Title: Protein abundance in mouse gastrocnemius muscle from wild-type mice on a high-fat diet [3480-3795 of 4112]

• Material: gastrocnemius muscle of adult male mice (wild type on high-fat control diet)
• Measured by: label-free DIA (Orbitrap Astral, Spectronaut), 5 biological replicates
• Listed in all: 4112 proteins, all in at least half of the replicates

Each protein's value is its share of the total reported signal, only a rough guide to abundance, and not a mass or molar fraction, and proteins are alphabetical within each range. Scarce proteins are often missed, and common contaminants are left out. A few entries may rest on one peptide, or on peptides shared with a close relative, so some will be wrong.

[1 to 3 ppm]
• Aamp
• Abcb11
• Abcc1
• Abcc4
• Abcd3
• Abcf3
• Acbd5
• Acin1
• Adam10
• Adgre5
• Agpat5
• Agps
• Akap8l
• Akt1
• Aldh1a7
• Alg2
• Amfr
• Anapc13
• Angptl7
• Ankhd1
• Ankrd28
• Ano6
• Araf
• Arglu1
• Arhgap10
• Arhgef17
• Arhgef6
• Asah1
• Asb10
• Asb11
• Atg12
• Atg16l1
• Atp1b4
• Atp2b4
• Aven
• B3galnt2
• Bcas3
• Birc6
• Bsdc1
• Bub3
• C1qc
• Cadm3
• Cc2d1b
• Ccar1
• Ccar2
• Cd44
• Cdc123
• Cdk5
• Cert1
• Chchd1
• Chd4
• Chid1
• Chmp1b1
• Chtop
• Ciao2b
• Clcc1
• Cnn2
• COA4
• Coa5
• Commd3
• Commd8
• Comtd1
• Cops7b
• Cpb2
• Cpm
• Cpsf6
• Cpt1a
• Cyfip1
• Cyp2d22
• Dab2
• Dbn1
• Ddx50
• Dek
• Dguok
• Dhx29
• Dkc1
• Dnaaf5
• Dnajc10
• Dtymk
• Ehhadh
• Elmo1
• Elp3
• Ergic1
• Exoc7
• F13b
• Fam3c
• Fbxo30
• Fcho2
• Fdxr
• Fen1
• Fermt3
• Fez2
• Focad
• Gipc1
• Glmp
• Gnb4
• Golga3
• Grwd1
• Gtf2i
• Gucy1a1
• Gucy1b1
• Hdac2
• Hexd
• Hmcn2
• Hmgn5
• Hs1bp3
• Hsd17b11
• Hsd17b7
• Hspa4l
• Htatip2
• Idi1
• Ifi35
• Igkv1-110
• Igkv1-135
• Igkv5-39
• Ik
• Ilvbl
• Inpp5a
• Ipo13
• Ipo9
• Itgb4
• Jtb
• Kank2
• Kcnc1/Kcnc2/Kcnc3/…
• Klkb1
• Kpna2
• Lama5
• Lgals8
• Lgals9
• Lipt1
• Lipt2
• Llgl1
• Lrba
• Lrrc30
• Lsm12
• Lsm14b
• Lxn
• Maea
• Magoh/Magohb
• Man2c1
• Map2k7
• Mapkapk3
• Mark3
• Mcfd2
• Mcrip1
• Mef2d
• Micu2
• Mios
• Mkln1
• Mmaa
• Mms19
• Mrpl30
• Mrpl32
• Mrpl48
• Mrps11
• Mrto4
• Mtor
• Mul1
• Mup20
• Mxra7
• Myl10
• Myo1b
• Mzt1
• Naa30
• Naalad2
• Nanp
• Nasp
• Nckipsd
• Ncstn
• Ndc1
• Neurl2
• Nfic
• Nfkbib
• Nhp2
• Niban2
• Nmnat1
• Nolc1
• Nop10
• Nr3c1
• Nrip2
• Nt5m
• Nubpl
• Nudt15
• Nudt16l1
• Nup214
• Nup54
• Oga
• Optn
• Osbpl11
• Otud7b
• P4ha1
• Pabpn1
• Pacs1
• Pafah1b3
• Pars2
• Patl1
• Pck2
• Pcmtd2
• Pcna
• Pde4d
• Pde4dip
• Pde6d
• Pdpk1
• Pgs1
• Pi16
• Pi4ka
• Plekhf1
• Pmp2
• Pnkp
• Pnpla7
• Podxl
• Poglut1
• Polr2b
• Polr2h
• Ppp1r12a
• Ppp1r3d
• Ppp2r5b
• Prpf4
• Prpf40a
• Psmd10
• Psmg1
• Pwp1
• Pxdn
• Rab22a
• Rab3gap1
• Rabl3
• Rabl6
• Rasa1
• Rbfox1
• Rbp7
• Rgcc
• Rimoc1
• Rmc1
• Rps6ka5
• Rsc1a1
• Rsl1d1
• Rufy3
• S100a9
• Sbf1
• Scamp2
• Scrib
• Sec24a
• Sec24b
• Seh1l
• Septin8
• Serpinb9
• Sf1
• Sf3a2
• Sf3b3
• Sf3b4
• Six5
• Slc25a24
• Slc25a35
• Slc26a6
• Slc39a7
• Smad4
• Smarca5
• Snupn
• Snx9
• Sparcl1
• Spast
• Spryd7
• Ssb
• Stam
• Stradb
• Styx
• Styxl2
• Supt5h
• Susd2
• Tapbp
• Tars2
• Tbc1d15
• Tbc1d4
• Tbl2
• Tbx15
• Tdrd3
• Tgoln1
• Thbs3
• Thnsl1
• Thumpd1
• Tjap1
• Tmem147
• Tmem245
• Tmlhe
• Tnks1bp1
• Tns2
• Top2b
• Trappc12
• Trappc9
• Trex1
• Trim25
• Triobp
• Trmt10c
• Trmu
• Txlna
• U2af2
• Uba5
• Ubtf
• Ugdh
• Upf2
• Urod
• Use1
• Usp45
• Vac14
• Vinac1
• Vps16
• Vps35l
• Vps37a
• Wdfy1
• Wdr44
• Wnk2
• Wrap73
• Xrcc6
• Zc3h18
• Zfand6
• Znrd2